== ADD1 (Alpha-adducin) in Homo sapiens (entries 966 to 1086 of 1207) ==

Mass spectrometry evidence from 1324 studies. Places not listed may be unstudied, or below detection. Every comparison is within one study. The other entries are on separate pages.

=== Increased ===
retinoic acid in 3% FBS for 6 days vs undifferentiated [human SH-SY5Y neuroblastoma cells]: 1.5x (n=3)
differentiation for 10 days vs undifferentiated, wild type [human SH-SY5Y neuroblastoma cells]: 1.7x (n=3)
periprosthetic joint infection vs non-infectious arthroplasty failure [sonicate fluid from arthroplasty components removed at revision surgery from people]: 2.2x (n=24)
DOT1L inhibitor plus EZH2 inhibitor vs DMSO [human SU-DHL-6 diffuse large B cell lymphoma cells]: 2x (n=4)
day 90 vs day 60 [intact dorsal forebrain-enriched telencephalic organoids grown from human H9 embryonic stem cells]: 1.4x (n=3)
TNF plus cycloheximide (24 h) vs before treatment [culture supernatant of human THP-1 cells]: 1.9x (n=4)
prostratin vs untreated [human U1 promonocytic cells latently infected with HIV-1]: 1.3x (n=3)

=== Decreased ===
PeS-9 (4 µM, 48 h) vs DMSO vehicle [human 22Rv1 prostate cancer cells]: 3.7x (n=3)
CR-1-31-B (10 nM, 36 h) vs DMSO [human A375 melanoma cells]: 1.6x (n=4)
CR-1-31-B (10 nM, 36 h) vs DMSO [BRAF-inhibitor-resistant human A375R melanoma cells selected with PLX4032]: 2.2x (n=4)
tubercidin vs DMSO, SARS-CoV infected [human A549-ACE2 cells]: 1.5x (n=4)
tubercidin vs DMSO, SARS-CoV-2 infected [human A549-ACE2 cells]: 1.6x (n=4)
adrenocortical tumour vs normal adrenal tissue [adrenal gland tissue from children]: 1.6x (n=32)
ulcerative colitis affected area vs control [ascending colon biopsies from pediatric patients]: 2x (n=30)
EBV infection (2 days) vs uninfected [primary B cells isolated from human peripheral blood and cultured]: 2.3x (n=3)
EBV infection (4 days) vs uninfected [primary B cells isolated from human peripheral blood and cultured]: 1.9x (n=3)
EBV infection (7 days) vs uninfected [primary B cells isolated from human peripheral blood and cultured]: 1.8x (n=3)
EBV infection (14 days) vs uninfected [primary B cells isolated from human peripheral blood and cultured]: 1.8x (n=3)
EBV infection (28 days) vs uninfected [primary B cells isolated from human peripheral blood and cultured]: 1.8x (n=3)
adipogenic differentiation (14 days) vs undifferentiated [human bone marrow-derived mesenchymal stromal cells expanded in culture]: 3.5x (n=5)
triple-negative breast tumor vs matched adjacent non-tumor tissue [surgically resected breast tissue from patients with triple-negative breast cancer]: 2.6x (n=9)
BT-549 triple-negative breast cancer cells vs non-tumorigenic MCF-10A cells [human BT-549 breast cancer cells vs human MCF-10A breast epithelial cells]: 5.1x (n=9)
RS-35d (20 µM, 24 h) vs DMSO vehicle [human BxPC-3 pancreatic ductal adenocarcinoma cells]: 1.9x (n=3)
48 h after BCR stimulation vs before stimulation [primary chronic lymphocytic leukemia B cells from peripheral blood of patients, cultured ex vivo]: 2.3x (n=6)
96 h after BCR stimulation vs before stimulation [primary chronic lymphocytic leukemia B cells from peripheral blood of patients, cultured ex vivo]: 3.2x (n=6)
colon tumour vs non-tumour mucosa [extracellular vesicles isolated from the interstitium of human colon tissue]: 4.6x (n=10)
primary colorectal cancer tumour vs normal colon tissue [formalin-fixed paraffin-embedded tissue from colorectal cancer patients]: 1.7x (n=16)
colorectal cancer tumor vs adjacent normal tissue [colon tissue from colorectal cancer patients]: 1.5x (n=45)
colorectal adenocarcinoma vs matched benign colonic mucosa [colorectal adenocarcinoma tissue of colorectal cancer patients vs colonic mucosa of colorectal cancer patients]: 1.5x (n=15)
Plasmax vs DMEM culture medium [human CRL-1620 brain cancer cells]: 1.6x (n=3)
auranofin vs untreated control [human HCT116 colorectal carcinoma cells]: 1.8x (n=3)
20 µM berberine vs DMSO control [human HCT116 colon cancer cells]: 3x (n=3, technical repeats)
40 µM berberine vs DMSO control [human HCT116 colon cancer cells]: 2.8x (n=3, technical repeats)
CB039 (24 h) vs DMSO [human HCT-116 colon cancer cells]: 1.6x (n=4)
heat shock followed by recovery vs control [crude chromatin fraction of human HEK293 cells]: 1.6x (n=3)
hypoxia (1% O2, 1 week) vs normoxia (21% O2) [human HEK293 wild-type cells]: 2.1x (n=3)
MLN4924 vs DMSO in cysteine-free medium [human HEK293T cells]: 1.6x (n=4)
HCMV infection (48 h) vs mock, in wild-type cells [human HFF-1 foreskin fibroblasts]: 1.5x (n=4)
HCMV infection (72 h) vs mock, in wild-type cells [human HFF-1 foreskin fibroblasts]: 2.2x (n=4)
HCMV infection (48 h) vs mock, in ZAP knockout cells [human HFF-1 foreskin fibroblasts]: 1.7x (n=4)
HCMV infection (72 h) vs mock, in ZAP knockout cells [human HFF-1 foreskin fibroblasts]: 2.2x (n=4)
HK83 Δhcp vs wild-type HK83, both with A. actinomycetemcomitans JP2 [immortalized human gingival keratinocyte HGEK-16 cells]: 2.1x (n=6)
HK83 Δtle5 Δglh vs wild-type HK83, both with A. actinomycetemcomitans JP2 [immortalized human gingival keratinocyte HGEK-16 cells]: 2.1x (n=6)
Torin2 (24 h) vs DMSO [human HMC3 microglial cells]: 1.8x (n=3)
MERS-CoV infection (24 h) vs mock [human Huh7 hepatoma cells]: 1.3x (n=3)
iPSC 201B7 vs parental dermal fibroblasts [human induced pluripotent stem cells 201B7 vs human dermal fibroblasts HDF1388 in culture]: 2.4x (n=3)
JC polyomavirus infection (day 21) vs mock infection [small extracellular vesicles from the supernatant of human iPSC-derived astrocytes]: 1.9x (n=4)
TNFα and IL-1β stimulation (14 days) vs unstimulated [small extracellular vesicles from the supernatant of human iPSC-derived astrocytes]: 1.8x (n=5)
pro-fibrotic conditions (no bFGF, higher seeding density) vs control (bFGF) [decellularized extracellular matrix deposited by iPSC-derived cardiac fibroblasts]: 1.8x (n=3)
HSV-1 (MOI 1, 5 days) vs mock infection [human iPSC-derived (KOLF2.1J) neurons differentiated for 21 days]: 1.5x (n=3)
pitavastatin plus GGPP vs pitavastatin alone, in BRAF-inhibitor resistant cells [human K029A melanoma cells]: 1.5x (n=3)
PMA vs untreated, in SNORD127-inactivated cells [human K562 cells with SNORD127 gene inactivated]: 1.6x (n=3)
imatinib-resistant ImR vs parental K562, both drug-free [human K562 chronic myeloid leukemia cells and their imatinib-resistant derivative ImR]: 1.9x (n=4)
chromophobe renal cell carcinoma tumour vs adjacent healthy kidney tissue [adjacent non-tumour kidney tissue from patients with chromophobe renal cell carcinoma]: 3.9x (n=10)
differentiation day 4 (96 h) vs proliferating myoblasts (day -1) [immortalized human KM155C25 skeletal muscle satellite cells]: 1.3x (n=3)
compound T (48 h) vs DMSO [human LNCaP cells]: 1.8x (n=3)
M1 macrophages vs monocytes [monocyte-derived myeloid cells from healthy human blood donors vs monocytes from healthy human blood donors]: 4.8x (n=3)
M2 macrophages vs monocytes [monocyte-derived myeloid cells from healthy human blood donors vs monocytes from healthy human blood donors]: 2.7x (n=3)
tamoxifen-resistant (TAMR) vs parental, both serum-starved and unstimulated [human MCF7 breast cancer cells]: 2.2x (n=3)
TR-57 (150 nM, 48 h) vs DMSO vehicle [human MDA-MB-231 triple-negative breast cancer cells]: 1.7x (n=11)
differentiation medium vs proliferation medium [immortalized human skeletal muscle cells (7304.1 line) in differentiation medium vs immortalized human skeletal muscle cells (7304.1 line) in proliferation medium]: 2.3x (n=3)
doxycycline-induced CDS2 knockout vs DMSO vehicle [human OMM2.5 uveal melanoma cells expressing Cas9 with a doxycycline-inducible CDS2 sgRNA]: 1.5x (n=3)
wheldone (1 µM, 24 h) vs DMSO [human OV231 ovarian cancer cells]: 1.8x (n=3)
compound T (48 h) vs DMSO [human PC3 cells]: 1.6x (n=3)
late-stage vs early-stage model [bioprinted 3D vascularized placenta barrier tissue models made from primary human trophoblasts and stroma cells]: 1.6x (n=3)
48 h after enzymatic dissociation vs undissociated monolayer [human induced pluripotent stem cell-derived retinal pigment epithelium monolayers]: 1.6x (n=3)
FLCN knockout vs FLCN wild-type [human RPTEC/TERT1 renal proximal tubular epithelial cells]: 1.7x (n=3)
10-fold excess cysteine vs complete medium (24 h) [human SKBR3 cells]: 1.6x (n=3)
7 days after wounding vs 1 day after wounding [full-thickness skin biopsies from leg wounds of healthy older adults]: 1.3x (n=14)
West Nile virus infection vs mock [human SK-N-SH neuroblastoma cells]: 1.7x (n=3)
FB23-2 (8 µM, 24 h) vs DMSO [patient-derived SU-DIPGXIII diffuse midline glioma cells]: 2.8x (n=3)
chronic vs acute stimulation at day 6 [in vitro stimulated primary human T cells]: 3.9x (n=3)
chronic vs acute stimulation at day 8 [in vitro stimulated primary human T cells]: 5.5x (n=3)
MVA infection (12 h) vs mock-infected (12 h) [PMA-differentiated human THP-1 macrophages]: 1.7x (n=2)
MVA infection with cytosine arabinoside (12 h) vs mock-infected (12 h) [PMA-differentiated human THP-1 macrophages]: 1.6x (n=2)
PMA-differentiated M0 macrophages vs undifferentiated THP-1 monocytes [PMA-differentiated human THP-1 macrophages vs human THP-1 cells]: 1.8x (n=3)
DYRK1A shRNA vs scramble control, both with doxycycline for 72 h [human U251 glioblastoma cells carrying doxycycline-inducible shRNA]: 1.5x (n=3)
CPSF6 knockdown vs non-silencing control, both at 37 °C [human U-2 OS osteosarcoma cells]: 1.5x (n=4)
32 °C vs 37 °C in non-silencing control cells [human U-2 OS osteosarcoma cells]: 1.6x (n=4)
DON vs untreated [human U937 promonocytic cells]: 1.5x (n=3)
DON plus prostratin vs untreated [human U937 promonocytic cells]: 1.5x (n=3)
reconditioning with whole blood vs decellularized [tissue-engineered human veins]: 1.6x (n=15)
100 mM ethanol for 48 h vs untreated [human VL-17A cells (HepG2 derivative overexpressing alcohol dehydrogenase and CYP2E1)]: 1.6x (n=5)
TA shRNA knockdown vs no knockdown, both with doxycycline for 9 days [human WaGa Merkel cell carcinoma cells]: 1.9x (n=3)
etoposide-resistant WERI-ETOR vs parental WERI-RB1 [human WERI-RB1 retinoblastoma cells]: 2.3x (n=5)

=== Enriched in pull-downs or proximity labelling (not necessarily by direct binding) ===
CAR-BirA BioID vs control construct [streptavidin pull-downs from human 16HBE bronchial epithelial cells]: 9.8x (n=4)
wild-type KRAS PhastID pull-down vs no-bait control [PhastID proximity-labeling streptavidin pull-downs from human A549 cells]: 12x (n=3)
KRAS G12C PhastID pull-down vs no-bait control [PhastID proximity-labeling streptavidin pull-downs from human A549 cells]: 13x (n=3)
KRAS G12D PhastID pull-down vs no-bait control [PhastID proximity-labeling streptavidin pull-downs from human A549 cells]: 5.2x (n=3)
FLAG-BGRL pull-down vs empty vector [anti-FLAG pull-downs from human HCT116 cells]: 3.7x (n=6)
AXL-BirA-HA pull-down vs BirA-HA alone, both not stimulated [BioID streptavidin pull-downs from human HEK293 cells]: quantified only in AXL bait (n=3)
BirA*-FLAG-HDLBP induced (doxycycline) vs uninduced, both with biotin [streptavidin pull-downs of biotinylated proteins from human HEK293 Flp-In T-REx cells carrying BirA*-FLAG-HDLBP]: quantified only in HDLBP BioID (n=2)
TurboID-UPF3B wild type vs TurboID control [proximity-labelled proteins in human Flp-In T-REx 293 UPF3B knockout cells]: quantified only in UPF3B wild type (n=3)
EPHB6-BirA*-FLAG pull-down vs YFP-BirA*-FLAG control [streptavidin pull-downs from human Flp-In T-REx HEK293 cells expressing BirA* fusion proteins, treated with tetracycline and biotin]: 7x (n=3)
TurboID-CFTR WT pull-down vs non-transfected cells [streptavidin pull-downs of biotinylated proteins from human HEK293 cells]: quantified only in TurboID-CFTR WT (n=4)
APEX-ABCC4 vs knockout cells without APEX construct, DMSO-treated [streptavidin pull-downs of APEX-ABCC4 proximity labeling in ABCC4-knockout HEK293 cells]: quantified only in ABCC4 DMSO (n=2)
LYN-miniTurbo pull-down vs GFP-miniTurbo, both DMSO [streptavidin pull-downs of miniTurbo proximity labelling in human Flp-In T-REx 293 cells]: 6.2x (n=3)
MAGOH-Δ37 pull-down vs anti-FLAG control [anti-FLAG pull-downs from human HEK-293 cells]: 2.8x (n=3)
HDAC1-BirA* pull-down vs BirA*-NLS [streptavidin pull-downs from human HEK293T cells transiently expressing BirA* fusion proteins]: 2.4x (n=3)
APEX2-SEC16A vs APEX2 alone, in TECPR2 mutant cells [human 293T cells expressing APEX2 alone or APEX2-tagged ER exit site components]: 2.7x (n=4)
APEX2-SEC23A vs APEX2 alone, in TECPR2 mutant cells [human 293T cells expressing APEX2 alone or APEX2-tagged ER exit site components]: 2.9x (n=4)
APEX2-SEC23B vs APEX2 alone, in TECPR2 mutant cells [human 293T cells expressing APEX2 alone or APEX2-tagged ER exit site components]: 2.1x (n=4)
APEX2-SEC24A vs APEX2 alone, in TECPR2 mutant cells [human 293T cells expressing APEX2 alone or APEX2-tagged ER exit site components]: 2.1x (n=4)
miniTurbo-CSNK1G1 (30 min biotin) vs miniTurbo-V5 alone (60 min biotin) [streptavidin pull-downs from human HEK293T cells]: 27x (n=3)
miniTurbo-CSNK1G2 (30 min biotin) vs miniTurbo-V5 alone (60 min biotin) [streptavidin pull-downs from human HEK293T cells]: 26x (n=3)
miniTurbo-CSNK1G3 (30 min biotin) vs miniTurbo-V5 alone (60 min biotin) [streptavidin pull-downs from human HEK293T cells]: 17x (n=3)
PSMA4-BirA* pull-down vs BirA* alone [streptavidin pull-downs from human HEK293T (Flp-In T-REx 293) cells with tetracycline-induced expression of the biotin ligase BirA*, grown with biotin]: 2.5x (n=4)
HA-NS1 (F103/M106, G184) pull-down vs untransfected control [anti-HA pull-downs from human HEK293T cells]: 4.2x (n=4)
AKAP2 pull-down vs empty vector pull-down [Strep-Tactin pull-downs from human HEK293T cells]: quantified only in AKAP2 bait (n=3)
EPHA2-BirA*-FLAG BioID vs YFP-BirA*-FLAG control [streptavidin pull-downs from human HEK293 T-REx cells expressing BirA*-FLAG fusions, induced with tetracycline and treated with biotin]: 7.5x (n=3)
FLAG-BGRL pull-down vs empty vector [anti-FLAG pull-downs from human HKE3 cells]: 5x (n=8)
anti-AAK1 IP from wild-type vs AAK1 knockout cells [anti-AAK1 immunoprecipitates from human hTERT RPE1 cells]: 4.7x (n=4)
TYK2-TurboID vs TurboID-GFP-NES, no IFN-α2 [streptavidin pull-downs of biotinylated proteins from human MRC-5/hTERT lung fibroblasts expressing TurboID fusions]: 2.6x (n=3)
TYK2-TurboID vs TurboID-GFP-NES, both with IFN-α2 for 120 min [streptavidin pull-downs of biotinylated proteins from human MRC-5/hTERT lung fibroblasts expressing TurboID fusions]: 2.5x (n=3)
anti-BOLL pull-down vs IgG control pull-down [immunoprecipitates from oocyte-like cells differentiated from human H9 embryonic stem cells with BMP4 and BOLL overexpression]: 2.3x (n=2)
BirA*-KRasG12V pull-down vs BirA* alone, cells on plastic dishes [streptavidin pull-downs from a human pancreatic cell line (KP4, Suit-2 or h6c7) expressing BirA* constructs]: quantified only in KRas plastic (n=3)
anti-KMT9α pull-down vs rabbit IgG [anti-rabbit IgG and antibody pull-downs from human PC-3M prostate cancer cells]: quantified only in KMT9α IP (n=3)
anti-phospho-STAT3 (Y705) pull-down vs IgG control pull-down, scrambled siRNA [pull-downs from human primary CD4+ T cells differentiated in culture into Th17 cells]: quantified only in Scrambled pSTAT3 (n=4)

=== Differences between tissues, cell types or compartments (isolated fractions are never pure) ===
embryonal carcinoma cells vs foreskin fibroblasts [Homo sapiens]: 3.5x lower (n=3)
late vs early endosomes, infected without amphotericin B [Homo sapiens A549 cells]: 1.8x lower (n=3)
primary adipocytes vs stromal vascular fraction [Homo sapiens]: 5.9x lower (n=7)